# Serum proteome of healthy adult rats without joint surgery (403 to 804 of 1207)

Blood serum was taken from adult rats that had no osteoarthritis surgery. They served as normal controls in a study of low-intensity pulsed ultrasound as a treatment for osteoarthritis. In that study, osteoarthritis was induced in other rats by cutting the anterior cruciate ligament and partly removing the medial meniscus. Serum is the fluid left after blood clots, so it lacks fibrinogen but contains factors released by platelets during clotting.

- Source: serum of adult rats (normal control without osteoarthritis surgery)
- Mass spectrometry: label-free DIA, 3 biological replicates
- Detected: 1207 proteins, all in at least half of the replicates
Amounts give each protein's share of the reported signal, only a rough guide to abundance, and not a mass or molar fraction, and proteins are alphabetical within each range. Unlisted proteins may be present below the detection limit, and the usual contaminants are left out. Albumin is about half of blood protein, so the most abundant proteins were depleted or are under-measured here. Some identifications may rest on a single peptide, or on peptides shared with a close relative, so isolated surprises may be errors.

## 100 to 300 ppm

| Gene name | Name |
| --- | --- |
| AABR07034729.1 | Ig-like domain-containing protein |
| Actr2 | Actin-related protein 2 |
| Angptl3 | Angiopoietin-like 3 |
| Arpc4 | Actin-related protein 2/3 complex subunit 4 |
| Blvrb | Biliverdin reductase B |
| Cd9 | CD9 antigen |
| Cfd | Complement factor D |
| Clec11a | C-type lectin domain family 11 member A |
| Colec10 | Collectin sub-family member 10 (C-type lectin) (Predicted) |
| Cpq | Carboxypeptidase Q |
| Eef1a1 | Elongation factor 1-alpha 1 |
| Ehd3 | EH domain-containing protein 3 |
| ENSRNOG00000062682 | Ig-like domain-containing protein |
| ENSRNOG00000063256 | Ig-like domain-containing protein |
| ENSRNOG00000065094 | Lymphoid-restricted membrane protein |
| ENSRNOG00000066590 | Ig-like domain-containing protein |
| ENSRNOG00000068034 | Histone H2B type 1 |
| ENSRNOG00000068279 | Ig-like domain-containing protein |
| ENSRNOG00000069868 | Ig-like domain-containing protein |
| ENSRNOG00000070091 | Ig-like domain-containing protein |
| ENSRNOG00000070109 | Ig-like domain-containing protein |
| ENSRNOG00000071152 | Ig-like domain-containing protein |
| F7 | Coagulation factor VII |
| Ganab | Glucosidase II alpha subunit |
| Gsn | Gelsolin |
| Gsta1 | Glutathione S-transferase alpha-1 |
| Gsta3 | Glutathione S-transferase alpha-3 |
| Gstm2 | Glutathione S-transferase Mu 2 |
| IgG-2a | IgG-2a protein |
| Krt8 | Keratin, type II cytoskeletal 8 |
| Lcat | Phosphatidylcholine-sterol acyltransferase |
| Lcp1 | Lymphocyte cytosolic protein 1 |
| Lgals5 | Galectin-5 |
| Lims1 | LIM and senescent cell antigen-like-containing domain protein |
| Loxl1 | Lysyl oxidase homolog |
| Myl12b | Myosin regulatory light chain 12B |
| Npy | Pro-neuropeptide Y |
| Pcsk9 | Proprotein convertase subtilisin/kexin type 9 |
| Pdia3 | Protein disulfide-isomerase A3 |
| Pla1a | Phospholipase A1 member A |
| Pls3 | Plastin-3 |
| Prkca | Protein kinase C alpha type |
| Psma3 | Proteasome subunit alpha type-3 |
| Psma7 | Proteasome subunit alpha type |
| Psmb1 | Proteasome subunit beta type-1 |
| Psmb2 | Proteasome subunit beta type-2 |
| Psmb3 | Proteasome subunit beta type-3 |
| Psmb4 | Proteasome subunit beta type-4 |
| Rsu1 | RCG55799, isoform CRA_a |
| Serpina3c | Serine (or cysteine) proteinase inhibitor, clade A, member 3C |
| Stard8 | StAR-related lipid transfer domain-containing 8 |
| Tubb4b | Tubulin beta-4B chain |
| Ubb/Rps27a/Uba52 | Polyubiquitin-B |
| Ugp2 | UTP--glucose-1-phosphate uridylyltransferase |
| Vwf | von Willebrand factor |
| Ywhah | 14-3-3 protein eta |

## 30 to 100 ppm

| Symbol | Description |
| --- | --- |
| A2ml1 | Alpha-2-macroglobulin-like 1 |
| Abracl | Costars family protein ABRACL |
| Ace | Angiotensin-converting enzyme |
| Actbl2 | Actin, beta-like 2 |
| Actr3 | Actin-related protein 3 |
| Adgre5 | Adhesion G protein-coupled receptor E5 |
| Adh1 | Alcohol dehydrogenase 1 |
| Adim | Adiponectin m |
| Akr1a1 | Aldo-keto reductase family 1 member A1 |
| Akr1c9 | 3-alpha-hydroxysteroid dehydrogenase |
| Akr1d1 | Aldo-keto reductase family 1 member D1 |
| Aldh1l1 | Cytosolic 10-formyltetrahydrofolate dehydrogenase |
| Aldh9a1 | 4-trimethylaminobutyraldehyde dehydrogenase |
| Aldoc | Fructose-bisphosphate aldolase C |
| Alox12 | Polyunsaturated fatty acid lipoxygenase ALOX12 |
| Ang | Angiogenin ribonuclease 1 |
| Ank1 | Ankyrin 1 |
| Anpep | Aminopeptidase |
| Aox3 | Aldehyde oxidase 3 |
| Aplp2 | Amyloid beta precursor like protein 2 |
| Apoa5 | Apolipoprotein A-V |
| Apof | Apolipoprotein F |
| Arf3/Arf1 | ADP-ribosylation factor 3 |
| Arg1 | Arginase-1 |
| Arhgdia | Rho GDP-dissociation inhibitor 1 |
| Arpc1b | Actin-related protein 2/3 complex subunit 1B |
| Arpc2 | Actin-related protein 2/3 complex subunit 2 |
| Arpc3 | Actin-related protein 2/3 complex subunit 3 |
| Arpc5 | Actin-related protein 2/3 complex subunit 5 |
| Atp2a1 | Sarcoplasmic/endoplasmic reticulum calcium ATPase 1 |
| Atp5pb | ATP synthase peripheral stalk subunit b, mitochondrial |
| Atrn | Attractin |
| B2RYW6 | Ig-like domain-containing protein |
| Bgn | Biglycan |
| Bhmt | Betaine--homocysteine S-methyltransferase 1 |
| Blmh | Bleomycin hydrolase |
| Ca1 | Carbonic anhydrase 1 |
| Calm1/Calm2/Calm3 | Calmodulin-1 |
| Calr | Calreticulin |
| Capn1 | Calpain-1 catalytic subunit |
| Capns1 | Calpain small subunit 1 |
| Capza2 | F-actin-capping protein subunit alpha-2 |
| Capzb | F-actin-capping protein subunit beta |
| Cat | Catalase |
| Cavin2 | Caveolae-associated protein 2 |
| Ccm2 | CCM2 scaffold protein |
| Cct4 | T-complex protein 1 subunit delta |
| Cd93 | Complement component C1q receptor |
| Cdc42 | Cell division control protein 42 homolog |
| Cdh5 | Cadherin-5 |
| Chga | Chromogranin-A |
| Ckm | Creatine kinase |
| Clic1 | Chloride intracellular channel protein 1 |
| Cmpk1 | UMP-CMP kinase |
| Cnn2 | Calponin |
| Cntn1 | Contactin-1 |
| Col12a1 | Collagen alpha-1(XII) chain |
| Col1a2 | Collagen alpha-2(I) chain |
| Col3a1 | Collagen alpha-1(III) chain |
| Col6a1 | Collagen type VI alpha 1 chain |
| Comp | Cartilage oligomeric matrix protein |
| Coro1b | Coronin |
| Cotl1 | Coactosin-like protein |
| Csf1r | Receptor protein-tyrosine kinase |
| Csrp1 | Cysteine and glycine-rich protein 1 |
| Cst6 | Cystatin E/M |
| Ctsa | Carboxypeptidase |
| Ctsc | Dipeptidyl peptidase 1 |
| Ctsd | Cathepsin D |
| Ctsl | Procathepsin L |
| Ddx39a/Ddx39b | ATP-dependent RNA helicase DDX39A |
| Dkk3 | Dickkopf WNT-signaling pathway inhibitor 3 |
| Dpt | Dermatopontin |
| Dstn | Destrin |
| Echs1 | Enoyl-CoA hydratase, mitochondrial |
| Eef1b2 | Elongation factor 1-beta |
| Eef1g | Elongation factor 1-gamma |
| Eef2 | Elongation factor 2 |
| Egfr | Receptor protein-tyrosine kinase |
| Eif4a1 | RNA helicase |
| Eif5a | Eukaryotic translation initiation factor 5A-1 |
| Eml2 | Echinoderm microtubule-associated protein-like 2 |
| Endod1 | Endonuclease domain-containing 1 |
| Eno1 | Alpha-enolase |
| Enpp2 | Autotaxin |
| ENSRNOG00000063523 | Ig-like domain-containing protein |
| ENSRNOG00000063707 | Ig-like domain-containing protein |
| ENSRNOG00000063791 | Ig-like domain-containing protein |
| ENSRNOG00000064389 | Ig-like domain-containing protein |
| ENSRNOG00000064415 | Ig-like domain-containing protein |
| ENSRNOG00000064582 | Ig-like domain-containing protein |
| ENSRNOG00000064626 | Ig-like domain-containing protein |
| ENSRNOG00000064789 | Ig-like domain-containing protein |
| ENSRNOG00000064873 | Ig-like domain-containing protein |
| ENSRNOG00000065181 | Ig-like domain-containing protein |
| ENSRNOG00000065629 | Ig-like domain-containing protein |
| ENSRNOG00000066010 | Ig-like domain-containing protein |
| ENSRNOG00000066076 | Ig-like domain-containing protein |
| ENSRNOG00000066082 | Ig-like domain-containing protein |
| ENSRNOG00000067504 | Ig-like domain-containing protein |
| ENSRNOG00000068905 | Gp_dh_N domain-containing protein |
| ENSRNOG00000069250 | Ig-like domain-containing protein |
| ENSRNOG00000069444 | Ig-like domain-containing protein |
| ENSRNOG00000069751 | Ig-like domain-containing protein |
| ENSRNOG00000070159 | Ig-like domain-containing protein |
| ENSRNOG00000070406 | Ig-like domain-containing protein |
| Epb41 | Protein 4.1 |
| Erp29 | Endoplasmic reticulum resident protein 29 |
| Fabp4 | Fatty acid-binding protein, adipocyte |
| Fbp1 | Fructose-1,6-bisphosphatase 1 |
| Fcmr | Immunoglobulin mu Fc receptor |
| Fcn2 | Ficolin-2 |
| Fhl1 | Four and a half LIM domains protein 1 |
| Flnc | Filamin-C |
| fn-1 | Fibronectin |
| Fyb1 | FYN-binding protein 1 |
| G6pdx | Glucose-6-phosphate 1-dehydrogenase |
| Gda | Guanine deaminase |
| Gdi1 | Rab GDP dissociation inhibitor alpha |
| Gdi2 | Rab GDP dissociation inhibitor beta |
| Glul | Glutamine synthetase |
| Gmfb | Glia maturation factor beta |
| Gmpr | GMP reductase |
| Gnb4/Gnb1/Gnb2 | Guanine nucleotide-binding protein subunit beta-4 |
| Gnptg | N-acetylglucosamine-1-phosphate transferase subunit gamma |
| Gpi | Glucose-6-phosphate isomerase |
| Gpx1 | Glutathione peroxidase 1 |
| Grn | Progranulin |
| Gsta2 | Glutathione S-transferase alpha-2 |
| Gstp1 | Glutathione S-transferase P |
| H2aj | Histone H2A.J |
| H3-3b | Histone H3.3 |
| H4c2 | Histone H4 |
| H6pd | Hexose-6-phosphate dehydrogenase (glucose 1-dehydrogenase) |
| Hba-a3 | Alpha globin |
| Hgd | Homogentisate 1,2-dioxygenase |
| Hpse | Heparanase |
| Hsd17b4 | Peroxisomal multifunctional enzyme type 2 |
| Hsp90aa1 | Heat shock protein HSP 90-alpha |
| Hsp90b1 | Endoplasmin |
| Hspa4 | Heat shock 70 kDa protein 4 |
| Hspd1 | 60 kDa heat shock protein, mitochondrial |
| Hyal1 | Hyaluronidase-1 |
| Hyou1 | Hypoxia up-regulated protein 1 |
| Igfbp1 | Insulin-like growth factor-binding protein 1 |
| Igfbp2 | Insulin-like growth factor-binding protein 2 |
| Igfbp4 | Insulin-like growth factor-binding protein 4 |
| Igfbp6 | Insulin-like growth factor-binding protein 6 |
| Itga2b | Integrin subunit alpha 2b |
| Itgb1 | Integrin beta |
| Itgb3 | Integrin beta-3 |
| Kctd12 | Potassium channel tetramerization domain-containing 12 |
| Kif2a | Kinesin-like protein KIF2A |
| Lap3 | Cytosol aminopeptidase |
| Lipo1 | Lipase |
| LOC100360095 | Urinary protein 1-like |
| LOC100360761 | Ig-like domain-containing protein |
| LOC297568 | Alpha-1-inhibitor III |
| Lrg1 | Leucine-rich alpha-2-glycoprotein 1 |
| Mapk1 | Mitogen-activated protein kinase 1 |
| Me1 | NADP-dependent malic enzyme |
| Mgp | Matrix Gla protein |
| Mmp19 | Matrix metallopeptidase 19 |
| Mmp2 | 72 kDa type IV collagenase |
| Mpo | Myeloperoxidase |
| Myh14 | Myosin heavy chain 14 |
| Myh4 | Myosin-4 |
| Myh6 | Myosin-6 |
| Myl11 | Myosin regulatory light chain 11 |
| Myl9 | Myl9 protein |
| Mylk | Myosin light chain kinase, smooth muscle |
| Nap1l1 | Nucleosome assembly protein 1-like 1 |
| Ncam1 | Neural cell adhesion molecule 1 |
| P20759 | Ig gamma-1 chain C region |
| P4hb | Protein disulfide-isomerase |
| P81827 | Urinary protein 1 |
| P81828 | Urinary protein 2 |
| P83121 | Urinary protein 3 |
| Park7 | Parkinson disease protein 7 homolog |
| Pdia6 | Protein disulfide-isomerase A6 |
| Pdlim1 | PDZ and LIM domain protein 1 |
| Pgd | 6-phosphogluconate dehydrogenase, decarboxylating |
| Pgk1 | Phosphoglycerate kinase 1 |
| Pi16 | Peptidase inhibitor 16 |
| Pigr | Polymeric immunoglobulin receptor |
| Pkdrej | Polycystin family receptor for egg jelly |
| Pla2g7 | Platelet-activating factor acetylhydrolase |
| Plxdc2 | Plexin domain containing 2 |
| Plxnb2 | Plexin B2 |
| Pnp | Purine nucleoside phosphorylase |
| Ppia | Peptidyl-prolyl cis-trans isomerase A |
| Ppib | Peptidyl-prolyl cis-trans isomerase B |
| Ppic | Peptidyl-prolyl cis-trans isomerase |
| Ppp1cb | Serine/threonine-protein phosphatase PP1-beta catalytic subunit |
| Ppp2cb/Ppp2ca | Serine/threonine-protein phosphatase 2A catalytic subunit beta isoform |
| Ppp3cb | Serine/threonine-protein phosphatase |
| Prdx1 | Peroxiredoxin-1 |
| Prdx2 | Peroxiredoxin-2 |
| Prdx3 | Thioredoxin-dependent peroxide reductase, mitochondrial |
| Prdx5 | Peroxiredoxin-5, mitochondrial |
| Prg4 | Proteoglycan 4 |
| Prkar2b | cAMP-dependent protein kinase type II-beta regulatory subunit |
| Prps1 | Ribose-phosphate pyrophosphokinase 1 |
| Psma2 | Proteasome subunit alpha type-2 |
| Psmb10 | Proteasome endopeptidase complex |
| Psmb6 | Proteasome subunit beta type-6 |
| Psmb7 | Proteasome subunit beta type-7 |
| Psmb8 | Proteasome subunit beta type-8 |
| Psmb9 | Proteasome subunit beta |
| Ptges3 | Prostaglandin E synthase 3 |
| Ptpa | Serine/threonine-protein phosphatase 2A activator |
| Ptpn11 | Tyrosine-protein phosphatase non-receptor type 11 |
| Ptpn6 | Tyrosine-protein phosphatase non-receptor type 6 |
| Pxdn | Peroxidasin |
| Pygl | Glycogen phosphorylase, liver form |
| Pygm | Alpha-1,4 glucan phosphorylase |
| Q5D178 | Alpha 2 macroglobulin cardiac isoform |
| Q5FX35 | Alpha 2 macroglobulin cardiac isoform |
| Q6LDG8 | Alpha-2-macroglobulin |
| Q6P764 | MHC class Ib alpha chain |
| Q71DI1 | Dermcidin |
| Q95577 | MHC class I RT1.Au heavy chain |
| Qsox1 | Sulfhydryl oxidase 1 |
| Rab11b | Ras-related protein Rab-11B |
| Rab1A | Ras-related protein Rab-1A |
| Rab27b | Ras-related protein Rab-27B |
| Rab6a | Ras-related protein Rab-6A |
| Rab8b | Ras-related protein Rab-8B |
| Rac1 | Ras-related C3 botulinum toxin substrate 1 |
| Ran/Rasl2-9 | GTP-binding nuclear protein Ran |
| Rarres2 | Retinoic acid receptor responder protein 2 |
| Rasa3 | Ras GTPase-activating protein 3 |
| Retnlg | Resistin-like gamma |
| RGD1564696 | Ig-like domain-containing protein |
| Rgn | Regucalcin |
| Rgs18 | Regulator of G-protein signaling 18 |
| Rhoa | Transforming protein RhoA |
| Rlc-a | Myosin regulatory light chain RLC-A |
| Rplp0 | Large ribosomal subunit protein uL10 |
| Rps7 | 40S ribosomal protein S7 |
| S100a4 | Protein S100-A4 |
| S100a8 | Protein S100-A8 |
| Sec14l2 | SEC14-like protein 2 |
| Sell | L-selectin |
| Serpina11 | Serpin A11 |
| Serpinb10 | Serpin B10 |
| Serpinb2 | Plasminogen activator inhibitor 2 type A |
| Serpinb6a | Serpin family B member 6A |
| Serpinb9 | Serpin family B member 9 |
| Sh3bgrl3 | SH3 domain-binding glutamic acid-rich-like protein 3 |
| Skap2 | Src kinase-associated phosphoprotein 2 |
| Snd1 | Staphylococcal nuclease domain-containing protein 1 |
| Sned1 | Sushi, nidogen and EGF-like domain-containing protein 1 |
| Sod3 | Extracellular superoxide dismutase [Cu-Zn] |
| Spink1l | Serine protease inhibitor Kazal-type 1-like |
| Spp2 | Secreted phosphoprotein 24 |
| Spta1 | Spectrin, alpha, erythrocytic 1 |
| Sptb | Spectrin beta chain |
| Src | Proto-oncogene tyrosine-protein kinase Src |
| Stk24 | Serine/threonine-protein kinase 24 |
| Sult1a1 | Sulfotransferase 1A1 |
| Tagln | Transgelin |
| Tcn2 | Transcobalamin-2 |
| Tex52 | Tex52 |
| Tfpi | Tissue factor pathway inhibitor |
| Tfrc | Transferrin receptor protein 1 |
| Tgfb1 | Transforming growth factor beta-1 proprotein |
| Thbs4 | Thrombospondin-4 |
| Timp2 | Metalloproteinase inhibitor 2 |
| Tkt | Transketolase |
| Tnc | Tenascin C |
| Tpi1 | Triosephosphate isomerase |
| Tpm1 | Tropomyosin alpha-1 chain |
| Tpm2 | Similar to tropomyosin 1, embryonic fibroblast-rat, isoform CRA_c |
| Tpm3_v1 | Tropomyosin 3 |
| Treml1 | Triggering receptor-expressed on myeloid cells-like 1 |
| Trhde | Thyrotropin-releasing hormone-degrading ectoenzyme |
| Tsku | Tsukushi |
| Tspan9 | Tetraspanin |
| Tuba1c | Tubulin alpha-1C chain |
| Twf1 | Twinfilin-1 |
| Txn | Thioredoxin |
| Uba1 | Ubiquitin-like modifier-activating enzyme 1 |
| Ube2d3/Ube2d2/Ube2d2b | Ubiquitin-conjugating enzyme E2 D3 |
| Ube2l3 | Ube2l3 protein |
| Ube2n | Ubiquitin-conjugating enzyme E2 N |
| Vapb/Vapa | Vesicle-associated membrane protein-associated protein B |
| Vat1 | Synaptic vesicle membrane protein VAT-1 homolog |
| Vcam1 | Vascular cell adhesion protein 1 |
| Vcp | Transitional endoplasmic reticulum ATPase |
| Vnn3 | Similar to Vanin-3 (Predicted) |
| Ywhab | 14-3-3 protein beta/alpha |
| Ywhae | 14-3-3 protein epsilon |
| Ywhag | 14-3-3 protein gamma |
| Ywhaq | 14-3-3 protein theta |

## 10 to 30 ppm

| Gene | Protein name |
| --- | --- |
| AABR07044388.2 | Tenascin XB |
| Acta1 | Actin, alpha skeletal muscle |
| Adgrf5 | Adhesion G protein-coupled receptor F5 |
| Ahcy | Adenosylhomocysteinase |
| Aqp1 | Aquaporin-1 |
| Arhgap1 | Rho GTPase-activating protein 1 |
| Atic | Bifunctional purine biosynthesis protein ATIC |
| Atp5f1a | ATP synthase F(1) complex subunit alpha, mitochondrial |
| Cand1 | Cullin-associated NEDD8-dissociated protein 1 |
| Ccl6 | C-C motif chemokine 6 |
| Cct3 | T-complex protein 1 subunit gamma |
| Cltc | Clathrin heavy chain 1 |
| ENSRNOG00000069750 | Ig-like domain-containing protein |
| Etf1 | Eukaryotic peptide chain release factor subunit 1 |
| Ext1 | Exostosin-1 |
| Fabp5 | Fatty acid-binding protein 5 |
| Fbln5 | Fibulin-5 |
| Fkbp2 | Peptidylprolyl isomerase |
| Flt4 | Vascular endothelial growth factor receptor 3 |
| Gnai2 | Guanine nucleotide-binding protein G(i) subunit alpha-2 |
| Gp9 | Glycoprotein 9 |
| Hspa9 | Stress-70 protein, mitochondrial |
| Kalrn | Kalirin |
| LOC100359793 | Ig-like domain-containing protein |
| Lta4h | Leukotriene A-4 hydrolase |
| Ltbp1 | Latent-transforming growth factor beta-binding protein 1 |
| Mdh2 | Malate dehydrogenase, mitochondrial |
| Mgam2 | Maltase-glucoamylase |
| Mob1a | MOB kinase activator 1A |
| Mtif2 | Mitochondrial translational initiation factor 2 |
| Myh2 | Myosin heavy chain 2 |
| Nid1 | Nidogen-1 |
| Oaf | Out at first protein homolog |
| P01836 | Ig kappa chain C region, A allele |
| Pc | Pyruvate carboxylase, mitochondrial |
| Pcbp1 | Poly(rC)-binding protein 1 |
| Pcolce | Procollagen C-endopeptidase enhancer 1 |
| Pfkp | ATP-dependent 6-phosphofructokinase, platelet type |
| Pls1 | Plastin 1 |
| Qdpr | Dihydropteridine reductase |
| Rasgrp2 | RAS guanyl-releasing protein 2 |
| Rgs10 | Regulator of G-protein signaling 10 |
| Sar1b | Small COPII coat GTPase SAR1B |
| Serpina3m | Serine protease inhibitor A3M |
| Stip1 | Stress-induced-phosphoprotein 1 |
| Sytl4 | Synaptotagmin-like protein 4 |
| Tcp1 | T-complex protein 1 subunit alpha |
| Tpt1 | Translationally-controlled tumor protein |
| Unc13d | Protein unc-13 homolog D |
| Vasn | Vasorin |
| Vasp | Vasodilator-stimulated phosphoprotein |